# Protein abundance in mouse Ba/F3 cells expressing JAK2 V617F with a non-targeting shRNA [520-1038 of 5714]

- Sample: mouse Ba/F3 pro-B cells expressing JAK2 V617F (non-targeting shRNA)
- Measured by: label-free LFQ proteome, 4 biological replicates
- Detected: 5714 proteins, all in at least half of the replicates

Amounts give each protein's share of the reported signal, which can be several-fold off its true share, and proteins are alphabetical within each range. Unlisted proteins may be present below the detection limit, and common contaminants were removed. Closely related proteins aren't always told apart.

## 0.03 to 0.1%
- Abcf2 [Q99LE6]
- Acat2 [Q8CAY6]
- Acin1 [Q9JIX8]
- Adh5 [P28474]
- Adsl [P54822]
- Ahsa1 [Q8BK64]
- Aifm1 [Q9Z0X1]
- Aldh9a1 [Q9JLJ2]
- Anp32b [Q9EST5]
- Anxa6 [F8WIT2]
- Apex1 [P28352]
- Api5 [O35841]
- Arcn1 [Q5XJY5]
- Arf5 [P84084]
- Arpc4 [P59999]
- Arpc5 [Q9CPW4]
- Atl3 [Q91YH5]
- Atp2a2 [O55143]
- Atp5f1c [Q91VR2]
- Atp5po [Q9DB20]
- Atp6v1a [P50516]
- Atp6v1b2 [P62814]
- Atxn10 [P28658]
- Atxn2l [Q7TQH0]
- Bclaf1 [Q8K019]
- Bin2 [D3Z6Q9]
- Bsg [P18572]
- Btf3 [Q64152]
- Btk [P35991]
- Bub3 [Q9WVA3]
- Bzw1 [Q9CQC6]
- Capza1 [P47753]
- Capza2 [P47754]
- Cat [P24270]
- Cdc5l [Q6A068]
- Cdk1 [P11440]
- Cdv3 [Q4VAA2]
- Ces2g [E9PV38]
- Chordc1 [Q9D1P4]
- Ciapin1 [Q8WTY4]
- Ckap5 [A2AGT5]
- Clta [O08585]
- Cmpk1 [Q9DBP5]
- Copb2 [O55029]
- Coro1b [Q9WUM3]
- Cox4i1 [P19783]
- Cox5a [P12787]
- Cox6b1 [P56391]
- Csnk2a1 [Q60737]
- Dbi [P31786]
- Ddost [O54734]
- Ddx17 [Q501J6]
- Ddx18 [Q8K363]
- Ddx19a [Q61655]
- Ddx39b [Q9Z1N5]
- Ddx46 [Q569Z5]
- Ddx6 [P54823]
- Dek [Q7TNV0]
- Dnaja2 [Q9QYJ0]
- Dock8 [Q8C147]
- Dpp3 [Q99KK7]
- Eif2a [Q8BJW6]
- Eif3d [O70194]
- Eif3h [Q91WK2]
- Eif3j1/Eif3j2 [Q3UGC7]
- Eif3m [Q99JX4]
- Eif4g2 [Q62448]
- Eloc [P83940]
- Ero1a [Q8R180]
- Fabp5 [Q05816]
- Farsa [Q8C0C7]
- Fkbp3 [Q62446]
- Flnb [Q80X90]
- Fubp3 [A2AJ72]
- Galk1 [Q9R0N0]
- Gbf1 [Q6DFZ1]
- Gclm [O09172]
- Glod4 [Q9CPV4]
- Glrx3 [Q9CQM9]
- Glud1 [P26443]
- Gnai2 [P08752]
- Got1 [P05201]
- Gsr [P47791]
- Gstp1/Gstp2 [P19157]
- Gtpbp4 [Q99ME9]
- H1-0 [P10922]
- H1-1 [P43275]
- Hadhb [Q99JY0]
- Hars1 [Q61035]
- Hcfc1 [Q61191]
- Hdac1 [O09106]
- Hmga1 [P17095]
- Hmgcs1 [Q8JZK9]
- Hnrnpul2 [Q00PI9]
- Hp1bp3 [Q3TEA8]
- Hprt1 [P00493]
- Hsd17b10 [O08756]
- Idh3b [Q91VA7]
- Ifitm3 [Q9CQW9]
- Inpp5d [Q9ES52]
- Iqgap1 [Q9JKF1]
- Kif4 [P33174]
- Kif5b [Q61768]
- Larp1 [Q6ZQ58]
- Lig1 [P37913]
- Lman2 [Q9DBH5]
- Lyar [Q08288]
- Mapk1 [P63085]
- Mapre1 [Q61166]
- Metap2 [O08663]
- Msh2 [P43247]
- Msh6 [P54276]
- Mta2 [Q9R190]
- Mtap [Q9CQ65]
- Mtco2 [P00405]
- Mthfd2 [P18155]
- Mtpn [P62774]
- Mtx2 [O88441]
- Nans [Q99J77]
- Nat10 [Q8K224]
- Ndufs1 [Q91VD9]
- Nme1 [P15532]
- Npm3 [Q9CPP0]
- Nucb1 [Q02819]
- Nudt5 [Q9JKX6]
- Nup93 [Q8BJ71]
- Nutf2 [P61971]
- Oat [P29758]
- Oxct1 [Q9D0K2]
- Pebp1 [P70296]
- Pfkl [P12382]
- Pgls [Q9CQ60]
- Pgm2 [Q7TSV4]
- Pitrm1 [Q8K411]
- Polr2a [P08775]
- Ppp6r3 [Q922D4]
- Prdx5 [P99029]
- Prkcsh [O08795]
- Prmt1 [Q9JIF0]
- Psip1 [Q99JF8]
- Psmd12 [Q9D8W5]
- Psmd3 [P14685]
- Psmd5 [Q8BJY1]
- Psme3 [P61290]
- Puf60 [Q3UEB3]
- Rad23b [P54728]
- Rbm14 [Q8C2Q3]
- Rbm3 [O89086]
- Rbm39 [Q8VH51]
- Rcc1 [Q8VE37]
- Rnh1 [Q91VI7]
- Rpa1 [Q8VEE4]
- Rpl22 [P67984]
- Rpl22l1 [Q9D7S7]
- Rpl29 [P47915]
- Rpl36a [P83882]
- Rpn2 [Q9DBG6]
- Rps24 [P62849]
- Rps26 [P62855]
- Rps28 [P62858]
- Rrp12 [Q6P5B0]
- Rtcb [Q99LF4]
- Rtn4 [Q99P72]
- Sae1 [Q9R1T2]
- Samsn1 [P57725]
- Sarnp [Q9D1J3]
- Septin1 [P42209]
- Septin7 [O55131]
- Serpinb1a [Q9D154]
- Sf3a3 [Q9D554]
- Sfxn1 [Q99JR1]
- Skp1 [Q9WTX5]
- Slc25a12 [Q8BH59]
- Slk [O54988]
- Smarca5 [Q91ZW3]
- Snrnp70 [Q62376]
- Snx2 [Q9CWK8]
- Snx5 [Q9D8U8]
- Ssrp1 [Q08943]
- Sumo3 [Q9Z172]
- Tax1bp1 [Q3UKC1]
- Tcof1 [O08784]
- Tmpo [Q61033]
- Tnpo1 [Q8BFY9]
- Tomm70 [Q9CZW5]
- Tsn [Q62348]
- Txnl1 [Q8CDN6]
- Txnrd1 [Q9JMH6]
- U2surp [Q6NV83]
- Uap1l1 [Q3TW96]
- Ubap2l [Q80X50]
- Ube2n [P61089]
- Ubr4 [A2AN08]
- Ubtf [P25976]
- Uchl5 [Q9WUP7]
- Uggt1 [Q6P5E4]
- Uqcrc2 [Q9DB77]
- Usp7 [Q6A4J8]
- Wars1 [P32921]
- Xpo5 [Q924C1]
- Ywhaq [P68254]
- Znf638 [Q61464]
- Zyx [Q62523]

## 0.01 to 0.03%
- Abcf1 [Q6P542]
- Acadl [P51174]
- Acsl4 [Q9QUJ7]
- Acsl5 [Q8JZR0]
- Actr1a [P61164]
- Aimp2 [Q8R010]
- Ak4 [Q9WUR9]
- Akr1c12 [Q9JLI0]
- Alad [P10518]
- Ampd2 [Q9DBT5]
- Anp32e [P97822]
- Ap1g1 [P22892]
- Ap2a1 [P17426]
- Arf3/Arf1 [P61205]
- Arhgef1 [Q61210]
- Arhgef2 [Q60875]
- Arl8b [Q9CQW2]
- Arpc3 [Q9JM76]
- Atox1 [O08997]
- Atp5f1d [Q9D3D9]
- Atp5pf [P97450]
- Bag6 [Q9Z1R2]
- Baz1b [Q9Z277]
- Bcap31 [Q61335]
- Birc6 [O88738]
- Blvrb [Q923D2]
- Bop1 [P97452]
- Bysl [O54825]
- Bzw2 [Q91VK1]
- Cab39 [Q06138]
- Cars1 [Q9ER72]
- Cbx5 [Q61686]
- Ccar1 [Q8CH18]
- Cd44 [P15379]
- Cd48 [P18181]
- Cdk6 [Q64261]
- Cfdp1 [O88271]
- Chchd3 [Q9CRB9]
- Cherp [Q8CGZ0]
- Chmp4b [Q9D8B3]
- Clic4 [Q9QYB1]
- Cluh [Q5SW19]
- Cndp2 [Q9D1A2]
- Cnot1 [Q6ZQ08]
- Cops2 [P61202]
- Cops3 [O88543]
- Coro1c [Q9WUM4]
- Cox5b [P19536]
- Cox6c [Q9CPQ1]
- Cpsf6 [H3BJW3]
- Csk [P41241]
- Cstf2 [Q8BIQ5]
- Cul4b [A2A432]
- Cyb5b [Q9CQX2]
- Cyrib [Q921M7]
- Dbnl [Q62418]
- Dcps [Q9DAR7]
- Dctn1 [O08788]
- Ddt [O35215]
- Ddx27 [Q921N6]
- Ddx42 [Q810A7]
- Dhfr [P00375]
- Dis3 [Q9CSH3]
- Dnajc7 [Q9QYI3]
- Dnajc8 [Q6NZB0]
- Dnm1l [Q8K1M6]
- Dnm2 [P39054]
- Dock10 [Q8BZN6]
- Dock2 [Q8C3J5]
- Dpy30 [Q99LT0]
- Drg1 [P32233]
- Dync1li1 [Q8R1Q8]
- Ebna1bp2 [Q9D903]
- Edc4 [Q3UJB9]
- Edf1 [Q9JMG1]
- Ehd1 [Q9WVK4]
- Eif1ax [Q8BMJ3]
- Eif2b2 [Q99LD9]
- Eif3k [Q9DBZ5]
- Eif4e [P63073]
- Eif4h [Q9WUK2]
- Eif5 [P59325]
- Eif6 [O55135]
- Elob [P62869]
- Elp1 [Q7TT37]
- Eral1 [Q9CZU4]
- Erh [P84089]
- Erp44 [Q9D1Q6]
- Etf1 [Q8BWY3]
- FAM120A [Q6A0A9]
- Fkbp1a [P26883]
- Ftsj3 [Q9DBE9]
- Fus [P56959]
- Fxr1 [Q61584]
- Fyb1 [O35601]
- G3bp2 [P97379]
- Gar1 [Q9CY66]
- Gatd3 [Q9D172]
- Gemin5 [Q8BX17]
- Gfm1 [Q8K0D5]
- Ggt7 [Q99JP7]
- Glg1 [Q61543]
- Gls [D3Z7P3]
- Gnb1 [P62874]
- Gnl3 [Q8CI11]
- Gpd2 [Q64521]
- Gpx1 [P11352]
- Grb2 [Q60631]
- Grhpr [Q91Z53]
- Grpel1 [Q99LP6]
- Gtf2i [Q9ESZ8]
- Hdgfl2 [Q3UMU9]
- Heatr3 [Q8BQM4]
- Hells [Q60848]
- Hist2h2aa1/H2ac20 [Q6GSS7]
- Hk1 [P17710]
- Hmgb3 [O54879]
- Hmgn2 [P09602]
- Hnrnpll [Q921F4]
- Hnrnpr [Q8VHM5]
- Hspa14 [Q99M31]
- Idh2 [P54071]
- Ilf2 [Q9CXY6]
- Impa1 [O55023]
- Iqgap2 [Q3UQ44]
- Isyna1 [Q9JHU9]
- Itgb1 [P09055]
- Itgb2 [P11835]
- Jpt1 [P97825]
- Kif11 [Q6P9P6]
- Kif15 [Q6P9L6]
- Kpna3 [O35344]
- Lgals3 [P16110]
- Lman1 [Q9D0F3]
- Lmna [P48678]
- Lrrc40 [Q9CRC8]
- Lypla2 [Q9WTL7]
- Magohb/Magoh [Q9CQL1]
- Manf [Q9CXI5]
- Mbnl1/Mbnl2 [Q9JKP5]
- Metap1 [Q8BP48]
- Mlec [Q6ZQI3]
- Mogs [Q80UM7]
- Mon2 [Q80TL7]
- Mrto4 [Q9D0I8]
- Mtdh [Q80WJ7]
- Mtrex [Q9CZU3]
- Muc13 [P19467]
- Myg1 [Q9JK81]
- Naa50 [Q6PGB6]
- Nampt [Q99KQ4]
- Ncapg [E9PWG6]
- Ncaph [Q8C156]
- Ncbp1 [Q3UYV9]
- Ndufa4 [Q62425]
- Nfkb2 [Q9WTK5]
- Nherf1 [P70441]
- Nifk [Q91VE6]
- Nmt1 [O70310]
- Nop2 [E9QN31]
- Npepps [Q11011]
- Nrdc [Q8BHG1]
- Nsdhl [Q9R1J0]
- Nt5c3a [Q9D020]
- Nudt21 [Q9CQF3]
- Nup155 [Q99P88]
- Nup205 [B9EJ54]
- Nup214 [Q80U93]
- Nup50 [Q9JIH2]
- Nup85 [Q8R480]
- Nup98 [Q6PFD9]
- Nxf1 [Q99JX7]
- Ogt [Q8CGY8]
- Otub1 [Q7TQI3]
- Oxsr1 [Q6P9R2]
- Pacs1 [Q8K212]
- Pafah1b1 [P63005]
- Pbdc1 [Q9D0B6]
- Pck2 [Q8BH04]
- Pdap1 [Q3UHX2]
- Pes1 [Q9EQ61]
- Phf5a [P83870]
- Plaa [P27612]
- Plcg2 [Q8CIH5]
- Plek [Q9JHK5]
- Plpbp [Q9Z2Y8]
- Plrg1 [Q922V4]
- Pnn [O35691]
- Pola1 [P33609]
- Pold1 [P52431]
- Polr2b [Q8CFI7]
- Ppat [Q8CIH9]
- Ppm1g [Q61074]
- Ppp2cb [P62715]
- Ppp2r1b [Q7TNP2]
- Prkaca [P05132]
- Prkar2b [P31324]
- Prpf40a [Q9R1C7]
- Prpf6 [Q91YR7]
- Psap [Q61207]
- Psma2 [P49722]
- Psma4 [Q9R1P0]
- Psmb2 [Q9R1P3]
- Psmb3 [Q9R1P1]
- Psmb7 [P70195]
- Psmb8 [P28063]
- Psmd14 [O35593]
- Psmd4 [O35226]
- Psme2 [P97372]
- Ptpa [P58389]
- Ptpn6 [P29351]
- Pum3 [Q8BKS9]
- Pygb [Q8CI94]
- Qars1 [Q8BML9]
- Rab10 [P61027]
- Rab14 [Q91V41]
- Rab1b [Q9D1G1]
- Rab5c [P35278]
- Rab8a [P55258]
- Rad50 [P70388]
- Ranbp3 [Q9CT10]
- Raver1 [Q9CW46]
- Rbm12b2/Rbm12b1 [Q66JV4]
- Rbm25 [B2RY56]
- Rbm8a [Q9CWZ3]
- Rhox5 [P52651]
- Rnf213 [E9Q555]
- Rpa2 [Q62193]
- Rpl35 [Q6ZWV7]
- Rpl38 [Q9JJI8]
- Rplp1 [P47955]
- Rrm1 [P07742]
- Rrm2 [P11157]
- RTRAF [Q9CQE8]
- Safb2 [Q80YR5]
- Samhd1 [Q60710]
- Scp2 [P32020]
- Sec23b [Q9D662]
- Sec31a [Q3UPL0]
- Selenbp1/Selenbp2 [P17563]
- Septin11 [Q8C1B7]
- Sf1 [Q64213]
- Sh3bgrl [Q9JJU8]
- Shmt1 [P50431]
- Slc25a1 [Q8JZU2]
- Slc25a4 [P48962]
- Smarca4 [Q3TKT4]
- Snrpa [Q62189]
- Snrpa1 [P57784]
- Snrpb2 [Q9CQI7]
- Snrpd2 [P62317]
- Snrpd3 [P62320]
- Snx1 [Q9WV80]
- Sod2 [P09671]
- Son [Q9QX47]
- Sord [Q64442]
- Sri [Q6P069]
- Srp54 [P14576]
- Srp68 [Q8BMA6]
- Srp72 [F8VQC1]
- Srpk1 [O70551]
- Stat1 [P42225]
- Stat3 [P42227]
- Stt3a [P46978]
- Sub1 [P11031]
- Sucla2 [Q9Z2I9]
- Suclg1 [Q9WUM5]
- Suclg2 [Q9Z2I8]
- Sugt1 [Q9CX34]
- Supt5h [O55201]
- Supt6h [Q62383]
- Svil [Q8K4L3]
- Taf15 [Q8BQ46]
- Tcea1 [P10711]
- Tcerg1 [Q8CGF7]
- Thop1 [Q8C1A5]
- Timm13 [P62075]
- Tnpo3 [Q6P2B1]
- Top2b [Q64511]
- Tpd52l2 [Q9CYZ2]
- Tpx2 [A2APB8]
- Tra2b [P62996]
- Trmt112 [Q9DCG9]
- Ttll12 [Q3UDE2]
- Tuba4a [P68368]
- Tuba8 [Q9JJZ2]
- Txndc5 [Q91W90]
- U2af1 [Q9D883]
- Ube2d3 [P61079]
- Ube2i [P63280]
- Ube2k [P61087]
- Ube2v2 [Q9D2M8]
- Ubqln1 [Q8R317]
- Ubr5 [Q80TP3]
- Ubxn1 [Q922Y1]
- Uchl3/Uchl4 [Q9JKB1]
- Uqcrh [P99028]
- Uso1 [Q9Z1Z0]
- Usp14 [Q9JMA1]
- Usp5 [P56399]
- Usp9x [P70398]
- Vasp [P70460]
- Vat1 [Q62465]
- Vbp1 [P61759]
- Vdac3 [Q60931]
- Vps13c [Q8BX70]
- Vps29 [Q9QZ88]
- Vps4b [P46467]
- Wdr12 [Q9JJA4]
- Wdr43 [Q6ZQL4]
- Xrn2 [Q9DBR1]
- Ybx3 [Q9JKB3]
- Ywhah [P68510]
- Zc3h15 [Q3TIV5]
- Zc3hav1 [Q3UPF5]
- Znf207 [Q9JMD0]